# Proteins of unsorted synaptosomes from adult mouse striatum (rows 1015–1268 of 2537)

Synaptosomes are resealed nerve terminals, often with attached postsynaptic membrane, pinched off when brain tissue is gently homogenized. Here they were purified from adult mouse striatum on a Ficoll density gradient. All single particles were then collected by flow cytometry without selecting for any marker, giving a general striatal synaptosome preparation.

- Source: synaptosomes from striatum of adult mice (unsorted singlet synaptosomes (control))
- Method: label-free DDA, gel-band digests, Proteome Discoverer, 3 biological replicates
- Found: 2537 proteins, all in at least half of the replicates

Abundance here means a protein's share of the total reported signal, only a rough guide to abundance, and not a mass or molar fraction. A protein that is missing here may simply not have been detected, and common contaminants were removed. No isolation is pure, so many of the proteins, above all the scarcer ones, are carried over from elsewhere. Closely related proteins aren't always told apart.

1015. Tyrosine-protein phosphatase non-receptor type 11 (Ptpn11) — 53 ppm
1016. Myosin light polypeptide 6 (Myl6) — 53 ppm
1017. Elongation factor 1-alpha 2 (Eef1a2) — 53 ppm
1018. Late secretory pathway protein AVL9 homolog (Avl9) — 53 ppm
1019. 2,4-dienoyl-CoA reductase [(3E)-enoyl-CoA-producing], mitochondrial (Decr1) — 53 ppm
1020. Myelin basic protein (Mbp) — 52 ppm
1021. F-box only protein 41 (Fbxo41) — 52 ppm
1022. Tripeptidyl-peptidase 2 (Tpp2) — 52 ppm
1023. Lysosome-associated membrane glycoprotein 1 (Lamp1) — 52 ppm
1024. NADH dehydrogenase [ubiquinone] 1 alpha subcomplex subunit 7 (Ndufa7) — 52 ppm
1025. Protein shisa-7 (Shisa7) — 52 ppm
1026. Microtubule-associated protein RP/EB family member 2 (Mapre2) — 52 ppm
1027. Dual specificity protein phosphatase 3 (Dusp3) — 52 ppm
1028. Carbonic anhydrase 2 (Ca2) — 52 ppm
1029. Rap1 GTPase-activating protein 2 (Rap1gap2) — 52 ppm
1030. UV excision repair protein RAD23 homolog B (Rad23b) — 52 ppm
1031. Neuronal calcium sensor 1 (Ncs1) — 52 ppm
1032. Mitochondrial carrier homolog 1 (Mtch1) — 52 ppm
1033. 2-aminomuconic semialdehyde dehydrogenase (Aldh8a1) — 52 ppm
1034. Coactosin-like protein (Cotl1) — 51 ppm
1035. Cytoplasmic FMR1-interacting protein 1 (Cyfip1) — 51 ppm
1036. Disco-interacting protein 2 homolog B (Dip2b) — 51 ppm
1037. ER membrane protein complex subunit 1 (Emc1) — 51 ppm
1038. Gamma-adducin (Add3) — 51 ppm
1039. 5'-3' exonuclease PLD3 (Pld3) — 51 ppm
1040. AP-1 complex subunit mu-1 (Ap1m1) — 51 ppm
1041. Glucose-6-phosphate 1-dehydrogenase X (G6pdx) — 51 ppm
1042. ATP-dependent Clp protease proteolytic subunit, mitochondrial (Clpp) — 51 ppm
1043. Trafficking protein particle complex subunit 10 (Trappc10) — 51 ppm
1044. Proteasome subunit beta type-2 (Psmb2) — 51 ppm
1045. Ribonuclease inhibitor (Rnh1) — 50 ppm
1046. Sorcin (Sri) — 50 ppm
1047. Complexin-2 (Cplx2) — 50 ppm
1048. Proteasome subunit beta type-1 (Psmb1) — 50 ppm
1049. Protein phosphatase 1 regulatory subunit 1B (Ppp1r1b) — 50 ppm
1050. Dual specificity calcium/calmodulin-dependent 3',5'-cyclic nucleotide phosphodiesterase 1A (Pde1a) — 50 ppm
1051. Histone H4 (H4c1) — 50 ppm
1052. Cadherin-13 (Cdh13) — 50 ppm
1053. Sorting nexin-1 (Snx1) — 50 ppm
1054. Medium-chain specific acyl-CoA dehydrogenase, mitochondrial (Acadm) — 50 ppm
1055. Synapsin-3 (Syn3) — 50 ppm
1056. ATP-dependent (S)-NAD(P)H-hydrate dehydratase (Naxd) — 50 ppm
1057. Signal transducing adapter molecule 1 (Stam) — 50 ppm
1058. Prolyl endopeptidase (Prep) — 49 ppm
1059. PALM2-AKAP2 fusion protein (Pakap) — 49 ppm
1060. Phosphatidylinositol 5-phosphate 4-kinase type-2 alpha (Pip4k2a) — 49 ppm
1061. ATPase GET3 (Get3) — 49 ppm
1062. Armadillo repeat-containing protein 10 (Armc10) — 49 ppm
1063. Vacuolar protein sorting-associated protein 52 homolog (Vps52) — 49 ppm
1064. COP9 signalosome complex subunit 5 (Cops5) — 49 ppm
1065. Syntaxin-8 (Stx8) — 49 ppm
1066. Triple functional domain protein (Trio) — 49 ppm
1067. Metaxin-2 (Mtx2) — 49 ppm
1068. Acetyl-CoA carboxylase 1 (Acaca) — 48 ppm
1069. Glycerol-3-phosphate phosphatase (Pgp) — 48 ppm
1070. Protein-L-isoaspartate(D-aspartate) O-methyltransferase (Pcmt1) — 48 ppm
1071. PRA1 family protein 3 (Arl6ip5) — 48 ppm
1072. Protein arginine N-methyltransferase 5 (Prmt5) — 48 ppm
1073. Glutathione S-transferase A4 (Gsta4) — 48 ppm
1074. DCC-interacting protein 13-alpha (Appl1) — 48 ppm
1075. Serine/threonine-protein kinase B-raf (Braf) — 48 ppm
1076. Solute carrier family 12 member 6 (Slc12a6) — 48 ppm
1077. Platelet-activating factor acetylhydrolase IB subunit alpha2 (Pafah1b2) — 48 ppm
1078. Branched-chain-amino-acid aminotransferase, cytosolic (Bcat1) — 47 ppm
1079. Adapter molecule crk (Crk) — 47 ppm
1080. CSN1S1 — 47 ppm
1081. Geranylgeranyl transferase type-2 subunit alpha (Rabggta) — 47 ppm
1082. Gamma-aminobutyric acid type B receptor subunit 1 (Gabbr1) — 47 ppm
1083. Coronin-2B (Coro2b) — 47 ppm
1084. WD repeat-containing protein 47 (Wdr47) — 47 ppm
1085. GTPase-activating protein and VPS9 domain-containing protein 1 (Gapvd1) — 47 ppm
1086. Eukaryotic initiation factor 4A-I (Eif4a1) — 47 ppm
1087. Aquaporin-4 (Aqp4) — 47 ppm
1088. Guanine nucleotide-binding protein G(i) subunit alpha-3 (Gnai3) — 47 ppm
1089. V-type proton ATPase subunit F (Atp6v1f) — 47 ppm
1090. Cullin-1 (Cul1) — 46 ppm
1091. Tumor susceptibility gene 101 protein (Tsg101) — 46 ppm
1092. STE20/SPS1-related proline-alanine-rich protein kinase (Stk39) — 46 ppm
1093. Cytochrome c oxidase subunit 1 (Mtco1) — 46 ppm
1094. Leucine-rich glioma-inactivated protein 1 (Lgi1) — 46 ppm
1095. Arfaptin-2 (Arfip2) — 46 ppm
1096. 5'-nucleotidase (Nt5e) — 46 ppm
1097. Calcium/calmodulin-dependent protein kinase type IV (Camk4) — 46 ppm
1098. Peptidyl-prolyl cis-trans isomerase NIMA-interacting 1 (Pin1) — 46 ppm
1099. Methylcrotonoyl-CoA carboxylase subunit alpha, mitochondrial (Mccc1) — 46 ppm
1100. Calbindin (Calb1) — 45 ppm
1101. Annexin A1 (Anxa1) — 45 ppm
1102. Synaptic vesicle 2-related protein (Svop) — 45 ppm
1103. Regulator of microtubule dynamics protein 3 (Rmdn3) — 45 ppm
1104. 1-acyl-sn-glycerol-3-phosphate acyltransferase gamma (Agpat3) — 45 ppm
1105. Neuroligin-2 (Nlgn2) — 45 ppm
1106. Tubulin-folding cofactor B (Tbcb) — 45 ppm
1107. Insulin-degrading enzyme (Ide) — 45 ppm
1108. Histone H2B type 1-B (H2bc3) — 45 ppm
1109. Ras-related protein Rab-8B (Rab8b) — 45 ppm
1110. WD repeat-containing protein 13 (Wdr13) — 45 ppm
1111. Sickle tail protein (Skt) — 45 ppm
1112. 26S proteasome non-ATPase regulatory subunit 12 (Psmd12) — 45 ppm
1113. Rho guanine nucleotide exchange factor 7 (Arhgef7) — 45 ppm
1114. 26S proteasome regulatory subunit 6B (Psmc4) — 45 ppm
1115. Vesicle-trafficking protein SEC22b (Sec22b) — 44 ppm
1116. Ornithine aminotransferase, mitochondrial (Oat) — 44 ppm
1117. ATP synthase F(1) complex subunit epsilon, mitochondrial (Atp5f1e) — 44 ppm
1118. Stromal membrane-associated protein 2 (Smap2) — 44 ppm
1119. Phosphatidylserine lipase ABHD16A (Abhd16a) — 44 ppm
1120. Very long-chain specific acyl-CoA dehydrogenase, mitochondrial (Acadvl) — 44 ppm
1121. Ras-related protein Rab-27B (Rab27b) — 44 ppm
1122. Aminopeptidase B (Rnpep) — 44 ppm
1123. Protein kinase C alpha type (Prkca) — 44 ppm
1124. A-type potassium channel modulatory protein KCNIP2 (Kcnip2) — 44 ppm
1125. Glutaredoxin-3 (Glrx3) — 44 ppm
1126. Adenosine 5'-monophosphoramidase HINT1 (Hint1) — 44 ppm
1127. Nuclease EXOG, mitochondrial (Exog) — 44 ppm
1128. Sorting nexin-5 (Snx5) — 43 ppm
1129. Dynactin subunit 4 (Dctn4) — 43 ppm
1130. K1H8_HUMAN — 43 ppm
1131. Phospholipid hydroperoxide glutathione peroxidase GPX4 (Gpx4) — 43 ppm
1132. Thiosulfate sulfurtransferase (Tst) — 43 ppm
1133. Protein phosphatase 1 regulatory subunit 29 (Elfn2) — 43 ppm
1134. 3-mercaptopyruvate sulfurtransferase (Mpst) — 43 ppm
1135. Cell adhesion molecule 4 (Cadm4) — 43 ppm
1136. Protein disulfide-isomerase A4 (Pdia4) — 43 ppm
1137. Protein phosphatase 1A (Ppm1a) — 43 ppm
1138. Protein-tyrosine kinase 2-beta (Ptk2b) — 43 ppm
1139. Importin-7 (Ipo7) — 43 ppm
1140. Teneurin-1 (Tenm1) — 43 ppm
1141. Phosphoribosyl pyrophosphate synthase-associated protein 2 (Prpsap2) — 42 ppm
1142. 26S proteasome regulatory subunit 8 (Psmc5) — 42 ppm
1143. Calpain-2 catalytic subunit (Capn2) — 42 ppm
1144. Moesin (Msn) — 42 ppm
1145. WD repeat-containing protein 48 (Wdr48) — 42 ppm
1146. Profilin-2 (Pfn2) — 42 ppm
1147. Hsp90 co-chaperone Cdc37 (Cdc37) — 42 ppm
1148. 26S proteasome regulatory subunit 10B (Psmc6) — 42 ppm
1149. Galectin-related protein (Lgalsl) — 42 ppm
1150. Annexin A3 (Anxa3) — 42 ppm
1151. Histidine--tRNA ligase, cytoplasmic (Hars1) — 42 ppm
1152. AP-3 complex subunit sigma-2 (Ap3s2) — 42 ppm
1153. Sepiapterin reductase (Spr) — 42 ppm
1154. Sodium/bile acid cotransporter 4 (Slc10a4) — 41 ppm
1155. Putative adenosylhomocysteinase 3 (Ahcyl2) — 41 ppm
1156. Actin-binding LIM protein 2 (Ablim2) — 41 ppm
1157. Glutathione S-transferase 3, mitochondrial (Mgst3) — 41 ppm
1158. DOMON domain-containing protein FRRS1L (Frrs1l) — 41 ppm
1159. Cullin-2 (Cul2) — 41 ppm
1160. Endophilin-B1 (Sh3glb1) — 41 ppm
1161. Importin-5 (Ipo5) — 41 ppm
1162. BOS complex subunit NCLN (Ncln) — 41 ppm
1163. BDNF/NT-3 growth factors receptor (Ntrk2) — 41 ppm
1164. Actin-related protein 3B (Actr3b) — 41 ppm
1165. Serine/threonine-protein phosphatase 5 (Ppp5c) — 41 ppm
1166. Hydroxyacylglutathione hydrolase, mitochondrial (Hagh) — 41 ppm
1167. Myosin-14 (Myh14) — 41 ppm
1168. Serine/threonine-protein kinase mTOR (Mtor) — 41 ppm
1169. Leucine-rich repeat-containing protein 57 (Lrrc57) — 41 ppm
1170. Gamma-aminobutyric acid type B receptor subunit 2 (Gabbr2) — 41 ppm
1171. STE20-like serine/threonine-protein kinase (Slk) — 40 ppm
1172. Histone H3.3 (H3-3a) — 40 ppm
1173. Ras-related protein Rab-15 (Rab15) — 40 ppm
1174. Glial fibrillary acidic protein (Gfap) — 40 ppm
1175. Large neutral amino acids transporter small subunit 1 (Slc7a5) — 40 ppm
1176. SH3 domain-containing kinase-binding protein 1 (Sh3kbp1) — 40 ppm
1177. NADH dehydrogenase [ubiquinone] iron-sulfur protein 5 (Ndufs5) — 40 ppm
1178. Transient receptor potential cation channel subfamily V member 2 (Trpv2) — 40 ppm
1179. Leukotriene A-4 hydrolase (Lta4h) — 40 ppm
1180. Atlastin-2 (Atl2) — 40 ppm
1181. Regulator of G-protein signaling 20 (Rgs20) — 39 ppm
1182. Syndetin (Vps50) — 39 ppm
1183. Beta-crystallin B1 (Crybb1) — 39 ppm
1184. Mitochondrial fission factor (Mff) — 39 ppm
1185. Engulfment and cell motility protein 1 (Elmo1) — 39 ppm
1186. Bifunctional phosphoribosylaminoimidazole carboxylase/phosphoribosylaminoimidazole succinocarboxamide synthetase (Paics) — 39 ppm
1187. Sorting nexin-27 (Snx27) — 39 ppm
1188. Liprin-alpha-2 (Ppfia2) — 39 ppm
1189. Thimet oligopeptidase (Thop1) — 39 ppm
1190. Alcohol dehydrogenase class-3 (Adh5) — 39 ppm
1191. Calcium/calmodulin-dependent protein kinase kinase 2 (Camkk2) — 39 ppm
1192. PEX5-related protein (Pex5l) — 39 ppm
1193. RIMS-binding protein 2 (Rimbp2) — 39 ppm
1194. Serine/threonine-protein phosphatase 2A 56 kDa regulatory subunit epsilon isoform (Ppp2r5e) — 39 ppm
1195. Major prion protein (Prnp) — 38 ppm
1196. Delta-1-pyrroline-5-carboxylate synthase (Aldh18a1) — 38 ppm
1197. Inorganic pyrophosphatase 2, mitochondrial (Ppa2) — 38 ppm
1198. COP9 signalosome complex subunit 3 (Cops3) — 38 ppm
1199. Histone H2A type 2-C (H2ac20) — 38 ppm
1200. Thioredoxin-like protein 1 (Txnl1) — 38 ppm
1201. Protein disulfide-isomerase TMX3 (Tmx3) — 38 ppm
1202. Phosphatidylinositol-binding clathrin assembly protein (Picalm) — 38 ppm
1203. [F-actin]-monooxygenase MICAL3 (Mical3) — 38 ppm
1204. Peptidyl-prolyl cis-trans isomerase FKBP8 (Fkbp8) — 38 ppm
1205. Ras-related protein Rab-4B (Rab4b) — 38 ppm
1206. Cathepsin D (Ctsd) — 38 ppm
1207. Large ribosomal subunit protein uL11 (Rpl12) — 38 ppm
1208. Eukaryotic translation initiation factor 2 subunit 1 (Eif2s1) — 38 ppm
1209. Vacuolar protein sorting-associated protein VTA1 homolog (Vta1) — 38 ppm
1210. Membrane-associated phosphatidylinositol transfer protein 1 (Pitpnm1) — 38 ppm
1211. Alpha-centractin (Actr1a) — 38 ppm
1212. Trifunctional enzyme subunit beta, mitochondrial (Hadhb) — 38 ppm
1213. Putative lipid scramblase CLPTM1 (Clptm1) — 37 ppm
1214. Lysosome-associated membrane glycoprotein 5 (Lamp5) — 37 ppm
1215. Transmembrane protein 121B (Tmem121b) — 37 ppm
1216. Neuronal pentraxin-1 (Nptx1) — 37 ppm
1217. Adipocyte plasma membrane-associated protein (Apmap) — 37 ppm
1218. Mitochondrial pyruvate carrier 2 (Mpc2) — 37 ppm
1219. NACHT and WD repeat domain-containing protein 2 (Nwd2) — 37 ppm
1220. Mitochondrial import receptor subunit TOM40 homolog (Tomm40) — 37 ppm
1221. Sorting nexin-4 (Snx4) — 37 ppm
1222. Programmed cell death protein 10 (Pdcd10) — 37 ppm
1223. Copine-1 (Cpne1) — 37 ppm
1224. Peroxiredoxin-like 2A (Prxl2a) — 37 ppm
1225. Calcium uptake protein 3, mitochondrial (Micu3) — 37 ppm
1226. Transmembrane protein 65 (Tmem65) — 37 ppm
1227. WD repeat and FYVE domain-containing protein 3 (Wdfy3) — 36 ppm
1228. Tryptophan--tRNA ligase, cytoplasmic (Wars1) — 36 ppm
1229. GMP reductase 1 (Gmpr) — 36 ppm
1230. Glucosidase 2 subunit beta (Prkcsh) — 36 ppm
1231. Calcium-binding and coiled-coil domain-containing protein 1 (Calcoco1) — 36 ppm
1232. PH and SEC7 domain-containing protein 3 (Psd3) — 36 ppm
1233. Myelin-associated glycoprotein (Mag) — 36 ppm
1234. Cytochrome b (Mt-Cyb) — 36 ppm
1235. Mitochondrial carnitine/acylcarnitine carrier protein (Slc25a20) — 36 ppm
1236. P2Y purinoceptor 12 (P2ry12) — 36 ppm
1237. 26S proteasome non-ATPase regulatory subunit 6 (Psmd6) — 36 ppm
1238. Protein arginine N-methyltransferase 1 (Prmt1) — 36 ppm
1239. Actin-related protein 10 (Actr10) — 36 ppm
1240. Receptor-type tyrosine-protein phosphatase N2 (Ptprn2) — 36 ppm
1241. Sorbin and SH3 domain-containing protein 2 (Sorbs2) — 35 ppm
1242. 26S proteasome regulatory subunit 6A (Psmc3) — 35 ppm
1243. 3-hydroxyisobutyrate dehydrogenase, mitochondrial (Hibadh) — 35 ppm
1244. C-Jun-amino-terminal kinase-interacting protein 3 (Mapk8ip3) — 35 ppm
1245. Gamma-aminobutyric acid receptor subunit alpha-4 (Gabra4) — 35 ppm
1246. Membrane-bound acylglycerophosphatidylinositol O-acyltransferase MBOAT7 (Mboat7) — 35 ppm
1247. 26S proteasome non-ATPase regulatory subunit 1 (Psmd1) — 35 ppm
1248. Bcl-2-like protein 13 (Bcl2l13) — 35 ppm
1249. Protein lin-7 homolog C (Lin7c) — 35 ppm
1250. Dual specificity mitogen-activated protein kinase kinase 4 (Map2k4) — 35 ppm
1251. Rap guanine nucleotide exchange factor 2 (Rapgef2) — 35 ppm
1252. Abl interactor 2 (Abi2) — 35 ppm
1253. Receptor-type tyrosine-protein phosphatase epsilon (Ptpre) — 35 ppm
1254. Acyl-protein thioesterase 2 (Lypla2) — 34 ppm
1255. Proteasome subunit beta type-3 (Psmb3) — 34 ppm
1256. 3-hydroxyisobutyryl-CoA hydrolase, mitochondrial (Hibch) — 34 ppm
1257. Vacuolar protein sorting-associated protein 26A (Vps26a) — 34 ppm
1258. NADH dehydrogenase [ubiquinone] 1 alpha subcomplex subunit 5 (Ndufa5) — 34 ppm
1259. Calcium-binding protein 39 (Cab39) — 34 ppm
1260. Arf-GAP with SH3 domain, ANK repeat and PH domain-containing protein 1 (Asap1) — 34 ppm
1261. Outer mitochondrial transmembrane helix translocase (Atad1) — 34 ppm
1262. Transcriptional regulator protein Pur-beta (Purb) — 34 ppm
1263. Choline transporter-like protein 2 (Slc44a2) — 34 ppm
1264. Neurexin-2 (Nrxn2) — 34 ppm
1265. Endoplasmic reticulum resident protein 29 (Erp29) — 34 ppm
1266. Xaa-Pro dipeptidase (Pepd) — 34 ppm
1267. Voltage-dependent R-type calcium channel subunit alpha-1E (Cacna1e) — 34 ppm
1268. Nucleoside diphosphate kinase B (Nme2) — 33 ppm